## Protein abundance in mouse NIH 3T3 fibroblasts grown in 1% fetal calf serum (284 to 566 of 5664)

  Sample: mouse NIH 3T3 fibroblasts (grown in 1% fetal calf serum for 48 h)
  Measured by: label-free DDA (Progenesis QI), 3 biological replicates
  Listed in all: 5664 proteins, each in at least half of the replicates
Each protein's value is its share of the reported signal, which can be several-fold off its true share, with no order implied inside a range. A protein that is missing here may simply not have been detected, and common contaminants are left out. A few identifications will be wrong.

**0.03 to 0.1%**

| Gene name | Accession | Protein name |
| --- | --- | --- |
| Acat1 | Q8QZT1 | Acetyl-CoA acetyltransferase, mitochondrial |
| Akr1a1 | Q9JII6 | Aldo-keto reductase family 1 member A1 |
| Atp1a2 | Q6PIE5 | Sodium/potassium-transporting ATPase subunit alpha-2 |
| Cad | B2RQC6 | Multifunctional protein CAD |
| Cand1 | Q6ZQ38 | Cullin-associated NEDD8-dissociated protein 1 |
| Caprin1 | Q60865 | Caprin-1 |
| Cct4 | P80315 | T-complex protein 1 subunit delta |
| Cdv3 | Q4VAA2 | Protein CDV3 |
| Cfl2 | P45591 | Cofilin-2 |
| Cltc | Q68FD5 | Clathrin heavy chain 1 |
| Cstb | Q62426 | Cystatin-B |
| Ddx21 | Q9JIK5 | Nucleolar RNA helicase 2 |
| Ddx39b | Q9Z1N5 | Spliceosome RNA helicase Ddx39b |
| Ddx3x | Q62167 | ATP-dependent RNA helicase DDX3X |
| Dhx9 | O70133 | ATP-dependent RNA helicase A |
| Dnah17 | Q69Z23 | Dynein axonemal heavy chain 17 |
| Efemp1 | Q8BPB5 | EGF-containing fibulin-like extracellular matrix protein 1 |
| Eif3c | Q8R1B4 | Eukaryotic translation initiation factor 3 subunit C |
| Eif4a1 | P60843 | Eukaryotic initiation factor 4A-I |
| Eif4b | Q8BGD9 | Eukaryotic translation initiation factor 4B |
| Eno3 | P21550 | Beta-enolase |
| Epb41l2 | O70318 | Band 4.1-like protein 2 |
| Epb41l3 | Q9WV92 | Band 4.1-like protein 3 |
| Ewsr1 | Q61545 | RNA-binding protein EWS |
| Ezr | P26040 | Ezrin |
| Fbln2 | P37889 | Fibulin-2 |
| Gfap | P03995 | Glial fibrillary acidic protein |
| H1-0 | P10922 | Histone H1.0 |
| Hdlbp | Q8VDJ3 | Vigilin |
| Hmga2 | P52927 | High mobility group protein HMGI-C |
| Hspg2 | Q05793 | Basement membrane-specific heparan sulfate proteoglycan core protein |
| Hsph1 | Q61699 | Heat shock protein 105 kDa |
| Idh2 | P54071 | Isocitrate dehydrogenase [NADP], mitochondrial |
| Immt | Q8CAQ8 | MICOS complex subunit Mic60 |
| Kpnb1 | P70168 | Importin subunit beta-1 |
| Krt8 | P11679 | Keratin, type II cytoskeletal 8 |
| Lasp1 | Q61792 | LIM and SH3 domain protein 1 |
| Lima1 | Q9ERG0 | LIM domain and actin-binding protein 1 |
| Lyar | Q08288 | Cell growth-regulating nucleolar protein |
| Matr3 | Q8K310 | Matrin-3 |
| Mthfd1l | Q3V3R1 | Monofunctional C1-tetrahydrofolate synthase, mitochondrial |
| Nop2 | Q922K7 | 28S rRNA (cytosine-C(5))-methyltransferase |
| Nop9 | Q8BMC4 | Nucleolar protein 9 |
| Numa1 | E9Q7G0 | Nuclear mitotic apparatus protein 1 |
| P4ha1 | Q60715 | Prolyl 4-hydroxylase subunit alpha-1 |
| Pak2 | Q8CIN4 | Serine/threonine-protein kinase PAK 2 |
| Pdcd6ip | Q9WU78 | Programmed cell death 6-interacting protein |
| Pdlim1 | O70400 | PDZ and LIM domain protein 1 |
| Pfn1 | P62962 | Profilin-1 |
| Ppib | P24369 | Peptidyl-prolyl cis-trans isomerase B |
| Prdx4 | O08807 | Peroxiredoxin-4 |
| Psat1 | Q99K85 | Phosphoserine aminotransferase |
| Psip1 | Q99JF8 | PC4 and SFRS1-interacting protein |
| Ptbp1 | P17225 | Polypyrimidine tract-binding protein 1 |
| Rbbp4 | Q60972 | Histone-binding protein RBBP4 |
| Rbmxl1 | Q91VM5 | RNA binding motif protein, X-linked-like-1 |
| Rcn3 | Q8BH97 | Reticulocalbin-3 |
| Rpl10a | P53026 | Large ribosomal subunit protein uL1 |
| Rpl11 | Q9CXW4 | Large ribosomal subunit protein uL5 |
| Rpl13a | P19253 | Large ribosomal subunit protein uL13 |
| Rpl22 | P67984 | Large ribosomal subunit protein eL22 |
| Rpl29 | P47915 | Large ribosomal subunit protein eL29 |
| Rpl32 | P62911 | Large ribosomal subunit protein eL32 |
| Rpl35 | Q6ZWV7 | Large ribosomal subunit protein uL29 |
| Rps10 | P63325 | Small ribosomal subunit protein eS10 |
| Rps27 | Q6ZWU9 | Small ribosomal subunit protein eS27 |
| Rps5 | P97461 | Small ribosomal subunit protein uS7 |
| Rsl1d1 | Q8BVY0 | Ribosomal L1 domain-containing protein 1 |
| S100a6 | P14069 | Protein S100-A6 |
| Safb | D3YXK2 | Scaffold attachment factor B1 |
| Septin9 | Q80UG5 | Septin-9 |
| Sf3b1 | Q99NB9 | Splicing factor 3B subunit 1 |
| Slc25a3 | Q8VEM8 | Solute carrier family 25 member 3 |
| Slc25a4 | P48962 | ADP/ATP translocase 1 |
| Slc25a5 | P51881 | ADP/ATP translocase 2 |
| Stmn1 | P54227 | Stathmin |
| Tnks1bp1 | P58871 | 182 kDa tankyrase-1-binding protein |
| Trap1 | Q9CQN1 | Heat shock protein 75 kDa, mitochondrial |
| Tubb1 | A2AQ07 | Tubulin beta-1 chain |
| Txn | P10639 | Thioredoxin |
| Ubap2l | Q80X50 | Ubiquitin-associated protein 2-like |
| Vapa | Q9WV55 | Vesicle-associated membrane protein-associated protein A |
| Vars1 | Q9Z1Q9 | Valine--tRNA ligase |
| Yars1 | Q91WQ3 | Tyrosine--tRNA ligase, cytoplasmic |
| Ywhab | Q9CQV8 | 14-3-3 protein beta/alpha |
| Ywhae | P62259 | 14-3-3 protein epsilon |
| Ywhah | P68510 | 14-3-3 protein eta |

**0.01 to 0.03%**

| Gene | Accession | Name |
| --- | --- | --- |
| Acin1 | Q9JIX8 | Apoptotic chromatin condensation inducer in the nucleus |
| Actr3 | Q99JY9 | Actin-related protein 3 |
| Add3 | Q9QYB5 | Gamma-adducin |
| Aimp1 | P31230 | Aminoacyl tRNA synthase complex-interacting multifunctional protein 1 |
| Akap10 | O88845 | A-kinase anchor protein 10, mitochondrial |
| Akap9 | Q70FJ1 | A-kinase anchor protein 9 |
| Aldh18a1 | Q9Z110 | Delta-1-pyrroline-5-carboxylate synthase |
| Alyref | O08583 | THO complex subunit 4 |
| Arhgdib | Q61599 | Rho GDP-dissociation inhibitor 2 |
| Armc8 | Q9DBR3 | Armadillo repeat-containing protein 8 |
| Arpc1b | Q9WV32 | Actin-related protein 2/3 complex subunit 1B |
| Asns | Q61024 | Asparagine synthetase [glutamine-hydrolyzing] |
| Atic | Q9CWJ9 | Bifunctional purine biosynthesis protein ATIC |
| Atp1a3 | Q6PIC6 | Sodium/potassium-transporting ATPase subunit alpha-3 |
| Atp5pd | Q9DCX2 | ATP synthase peripheral stalk subunit d, mitochondrial |
| Atxn2l | Q7TQH0 | Ataxin-2-like protein |
| Bag3 | Q9JLV1 | BAG family molecular chaperone regulator 3 |
| Bclaf1 | Q8K019 | Bcl-2-associated transcription factor 1 |
| Btf3 | Q64152 | Transcription factor BTF3 |
| Capns1 | O88456 | Calpain small subunit 1 |
| Cast | P51125 | Calpastatin |
| Cav1 | P49817 | Caveolin-1 |
| Cct2 | P80314 | T-complex protein 1 subunit beta |
| Cct5 | P80316 | T-complex protein 1 subunit epsilon |
| Cct6a | P80317 | T-complex protein 1 subunit zeta |
| Cct7 | P80313 | T-complex protein 1 subunit eta |
| Cdc42 | P60766 | Cell division control protein 42 homolog |
| Chd4 | Q6PDQ2 | Chromodomain-helicase-DNA-binding protein 4 |
| Clic1 | Q9Z1Q5 | Chloride intracellular channel protein 1 |
| Coro7 | Q9D2V7 | Coronin-7 |
| Cox17 | P56394 | Cytochrome c oxidase copper chaperone |
| Cs | Q9CZU6 | Citrate synthase, mitochondrial |
| Csrp2 | P97314 | Cysteine and glycine-rich protein 2 |
| Ctps2 | P70303 | CTP synthase 2 |
| Ctsl | P06797 | Procathepsin L |
| Cyb5r3 | Q9DCN2 | NADH-cytochrome b5 reductase 3 |
| Cycs | P62897 | Cytochrome c, somatic |
| D1Pas1 | P16381 | Putative ATP-dependent RNA helicase Pl10 |
| Dbi | P31786 | Acyl-CoA-binding protein |
| Ddx39a | Q8VDW0 | ATP-dependent RNA helicase DDX39A |
| Ddx3y | Q62095 | ATP-dependent RNA helicase DDX3Y |
| Dlst | Q9D2G2 | Dihydrolipoyllysine-residue succinyltransferase component of 2-oxoglutarate dehydrogenase complex, mitochondrial |
| Dpysl3 | Q62188 | Dihydropyrimidinase-related protein 3 |
| Dync1i2 | O88487 | Cytoplasmic dynein 1 intermediate chain 2 |
| Ecpas | Q6PDI5 | Proteasome adapter and scaffold protein ECM29 |
| Eea1 | Q8BL66 | Early endosome antigen 1 |
| Eef1b | O70251 | Elongation factor 1-beta |
| Eftud2 | O08810 | 116 kDa U5 small nuclear ribonucleoprotein component |
| Ehbp1 | Q69ZW3 | EH domain-binding protein 1 |
| Ehd1 | Q9WVK4 | EH domain-containing protein 1 |
| Eif2a | Q8BJW6 | Eukaryotic translation initiation factor 2A |
| Eif2s2 | Q99L45 | Eukaryotic translation initiation factor 2 subunit 2 |
| Eif2s3x | Q9Z0N1 | Eukaryotic translation initiation factor 2 subunit 3, X-linked |
| Eif3d | O70194 | Eukaryotic translation initiation factor 3 subunit D |
| Eif3g | Q9Z1D1 | Eukaryotic translation initiation factor 3 subunit G |
| Eif4a2 | P10630 | Eukaryotic initiation factor 4A-II |
| Eif4a3 | Q91VC3 | Eukaryotic initiation factor 4A-III |
| Eif4h | Q9WUK2 | Eukaryotic translation initiation factor 4H |
| Eppk1 | Q8R0W0 | Epiplakin |
| Ercc6l | Q8BHK9 | DNA excision repair protein ERCC-6-like |
| Esd | Q9R0P3 | S-formylglutathione hydrolase |
| Fau | P62862 | Ubiquitin-like FUBI-ribosomal protein eS30 fusion protein |
| Fbl | P35550 | rRNA 2'-O-methyltransferase fibrillarin |
| Fdps | Q920E5 | Farnesyl pyrophosphate synthase |
| Fech | P22315 | Ferrochelatase, mitochondrial |
| Fkbp1a | P26883 | Peptidyl-prolyl cis-trans isomerase FKBP1A |
| Fkbp3 | Q62446 | Peptidyl-prolyl cis-trans isomerase FKBP3 |
| Fkbp4 | P30416 | Peptidyl-prolyl cis-trans isomerase FKBP4 |
| Fubp1 | Q91WJ8 | Far upstream element-binding protein 1 |
| Ganab | Q8BHN3 | Neutral alpha-glucosidase AB |
| Gars1 | Q9CZD3 | Glycine--tRNA ligase |
| Gcc1 | Q9D4H2 | GRIP and coiled-coil domain-containing protein 1 |
| Gdi2 | Q61598 | Rab GDP dissociation inhibitor beta |
| Glud1 | P26443 | Glutamate dehydrogenase 1, mitochondrial |
| Got2 | P05202 | Aspartate aminotransferase, mitochondrial |
| Gpkow | Q56A08 | G-patch domain and KOW motifs-containing protein |
| Gprasp1 | Q5U4C1 | G-protein coupled receptor-associated sorting protein 1 |
| Gsto1 | O09131 | Glutathione S-transferase omega-1 |
| Hmgb3 | O54879 | High mobility group protein B3 |
| Hmgcs1 | Q8JZK9 | Hydroxymethylglutaryl-CoA synthase, cytoplasmic |
| Hnrnpd | Q60668 | Heterogeneous nuclear ribonucleoprotein D0 |
| Hspa4l | P48722 | Heat shock 70 kDa protein 4L |
| Igf2bp3 | Q9CPN8 | Insulin-like growth factor 2 mRNA-binding protein 3 |
| Igf2r | Q07113 | Cation-independent mannose-6-phosphate receptor |
| Igsf8 | Q8R366 | Immunoglobulin superfamily member 8 |
| Ilf3 | Q9Z1X4 | Interleukin enhancer-binding factor 3 |
| Ints1 | Q6P4S8 | Integrator complex subunit 1 |
| Jpt1 | P97825 | Jupiter microtubule associated homolog 1 |
| Jpt2 | Q6PGH2 | Jupiter microtubule associated homolog 2 |
| Kat2a | Q9JHD2 | Histone acetyltransferase KAT2A |
| Khdrbs1 | Q60749 | KH domain-containing, RNA-binding, signal transduction-associated protein 1 |
| Kifc1 | Q9QWT9 | Kinesin-like protein KIFC1 |
| Lars1 | Q8BMJ2 | Leucine--tRNA ligase, cytoplasmic |
| Ldhb | P16125 | L-lactate dehydrogenase B chain |
| Lmnb2 | P21619 | Lamin-B2 |
| Lrp1 | Q91ZX7 | Prolow-density lipoprotein receptor-related protein 1 |
| Lrrc59 | Q922Q8 | Leucine-rich repeat-containing protein 59 |
| Mdh1 | P14152 | Malate dehydrogenase, cytoplasmic |
| Mki67 | E9PVX6 | Proliferation marker protein Ki-67 |
| Mtdh | Q80WJ7 | Protein LYRIC |
| Mthfd1 | Q922D8 | C-1-tetrahydrofolate synthase, cytoplasmic |
| Myl12b | Q3THE2 | Myosin regulatory light chain 12B |
| Naca | P70670 | Nascent polypeptide-associated complex subunit alpha, muscle-specific form |
| Nap1l1 | P28656 | Nucleosome assembly protein 1-like 1 |
| Nars1 | Q8BP47 | Asparagine--tRNA ligase, cytoplasmic |
| Nasp | Q99MD9 | Nuclear autoantigenic sperm protein |
| Ndrg1 | Q62433 | Protein NDRG1 |
| Nifk | Q91VE6 | MKI67 FHA domain-interacting nucleolar phosphoprotein |
| Nop56 | Q9D6Z1 | Nucleolar protein 56 |
| Nsfl1c | Q9CZ44 | NSFL1 cofactor p47 |
| Nucb1 | Q02819 | Nucleobindin-1 |
| Nup85 | Q8R480 | Nuclear pore complex protein Nup85 |
| Oxct1 | Q9D0K2 | Succinyl-CoA:3-ketoacid coenzyme A transferase 1, mitochondrial |
| Pakap | O54931 | PALM2-AKAP2 fusion protein |
| Pfas | Q5SUR0 | Phosphoribosylformylglycinamidine synthase |
| Pgam2 | O70250 | Phosphoglycerate mutase 2 |
| Phb2 | O35129 | Prohibitin-2 |
| Plin3 | Q9DBG5 | Perilipin-3 |
| Plxna4 | Q80UG2 | Plexin-A4 |
| Ppp1r12a | Q9DBR7 | Protein phosphatase 1 regulatory subunit 12A |
| Prdm16 | A2A935 | Histone-lysine N-methyltransferase PRDM16 |
| Prkcsh | O08795 | Glucosidase 2 subunit beta |
| Prpf19 | Q99KP6 | Pre-mRNA-processing factor 19 |
| Prrc2a | Q7TSC1 | Protein PRRC2A |
| Prrc2c | Q3TLH4 | Protein PRRC2C |
| Psma1 | Q9R1P4 | Proteasome subunit alpha type-1 |
| Psmc1 | P62192 | 26S proteasome regulatory subunit 4 |
| Psmc2 | P46471 | 26S proteasome regulatory subunit 7 |
| Psmd1 | Q3TXS7 | 26S proteasome non-ATPase regulatory subunit 1 |
| Psmd2 | Q8VDM4 | 26S proteasome non-ATPase regulatory subunit 2 |
| Psmd4 | O35226 | 26S proteasome non-ATPase regulatory subunit 4 |
| Ptms | Q9D0J8 | Parathymosin |
| Ptprk | P35822 | Receptor-type tyrosine-protein phosphatase kappa |
| R3hcc1 | Q8BSI6 | R3H and coiled-coil domain-containing protein 1 |
| Rab8a | P55258 | Ras-related protein Rab-8A |
| Rab8b | P61028 | Ras-related protein Rab-8B |
| Rad23b | P54728 | UV excision repair protein RAD23 homolog B |
| Raly | Q64012 | RNA-binding protein Raly |
| Rbbp7 | Q60973 | Histone-binding protein RBBP7 |
| Rbm14 | Q8C2Q3 | RNA-binding protein 14 |
| Rbm15b | Q6PHZ5 | Putative RNA-binding protein 15B |
| Rbmx | Q9WV02 | RNA-binding motif protein, X chromosome |
| Rhoa | Q9QUI0 | Transforming protein RhoA |
| Rhoc | Q62159 | Rho-related GTP-binding protein RhoC |
| Rpap2 | Q8VC34 | Putative RNA polymerase II subunit B1 CTD phosphatase Rpap2 |
| Rpl18a | P62717 | Large ribosomal subunit protein eL20 |
| Rpl34 | Q9D1R9 | Large ribosomal subunit protein eL34 |
| Rpl35a | O55142 | Large ribosomal subunit protein eL33 |
| Rpl36 | P47964 | Large ribosomal subunit protein eL36 |
| Rpl36a | P83882 | Large ribosomal subunit protein eL42 |
| Rpl37a | P61514 | Large ribosomal subunit protein eL43 |
| Rplp0 | P14869 | Large ribosomal subunit protein uL10 |
| Rpn1 | Q91YQ5 | Dolichyl-diphosphooligosaccharide--protein glycosyltransferase subunit 1 |
| Rps23 | P62267 | Small ribosomal subunit protein uS12 |
| Rps27l | Q6ZWY3 | Small ribosomal subunit protein eS27-like |
| Rps28 | P62858 | Small ribosomal subunit protein eS28 |
| Rps9 | Q6ZWN5 | Small ribosomal subunit protein uS4 |
| Rtcb | Q99LF4 | RNA-splicing ligase RtcB homolog |
| Sarnp | Q9D1J3 | SAP domain-containing ribonucleoprotein |
| Sec31a | Q3UPL0 | Protein transport protein Sec31A |
| Septin11 | Q8C1B7 | Septin-11 |
| Septin7 | O55131 | Septin-7 |
| Set | Q9EQU5 | Protein SET |
| Sf1 | Q64213 | Splicing factor 1 |
| Sf3a1 | Q8K4Z5 | Splicing factor 3A subunit 1 |
| Sfn | O70456 | 14-3-3 protein sigma |
| Slc3a2 | P10852 | Amino acid transporter heavy chain SLC3A2 |
| Slk | O54988 | STE20-like serine/threonine-protein kinase |
| Smc1a | Q9CU62 | Structural maintenance of chromosomes protein 1A |
| Snrnp70 | Q62376 | U1 small nuclear ribonucleoprotein 70 kDa |
| Snrpd1 | P62315 | Small nuclear ribonucleoprotein Sm D1 |
| Snrpd2 | P62317 | Small nuclear ribonucleoprotein Sm D2 |
| Srsf3 | P84104 | Serine/arginine-rich splicing factor 3 |
| St13 | Q99L47 | Hsc70-interacting protein |
| Stmn2 | P55821 | Stathmin-2 |
| Suclg1 | Q9WUM5 | Succinate--CoA ligase [ADP/GDP-forming] subunit alpha, mitochondrial |
| Syncrip | Q7TMK9 | Heterogeneous nuclear ribonucleoprotein Q |
| Syne1 | Q6ZWR6 | Nesprin-1 |
| Taf1 | Q80UV9 | Transcription initiation factor TFIID subunit 1 |
| Tardbp | Q921F2 | TAR DNA-binding protein 43 |
| Tbce | Q8CIV8 | Tubulin-specific chaperone E |
| Tcea1 | P10711 | Transcription elongation factor A protein 1 |
| Tcp1 | P11983 | T-complex protein 1 subunit alpha |
| Thrap3 | Q569Z6 | Thyroid hormone receptor-associated protein 3 |
| Tpr | F6ZDS4 | Nucleoprotein TPR |
| Tufm | Q8BFR5 | Elongation factor Tu, mitochondrial |
| Txndc5 | Q91W90 | Thioredoxin domain-containing protein 5 |
| Ubr3 | Q5U430 | E3 ubiquitin-protein ligase UBR3 |
| Uggt1 | Q6P5E4 | UDP-glucose:glycoprotein glucosyltransferase 1 |
| Uqcrc1 | Q9CZ13 | Cytochrome b-c1 complex subunit 1, mitochondrial |
| Usp5 | P56399 | Ubiquitin carboxyl-terminal hydrolase 5 |
| Vat1 | Q62465 | Synaptic vesicle membrane protein VAT-1 homolog |
| Vdac1 | Q60932 | Non-selective voltage-gated ion channel VDAC1 |
| Wdr1 | O88342 | WD repeat-containing protein 1 |
| Wrn | O09053 | Bifunctional 3'-5' exonuclease/ATP-dependent helicase WRN |
| Xdh | Q00519 | Xanthine dehydrogenase/oxidase |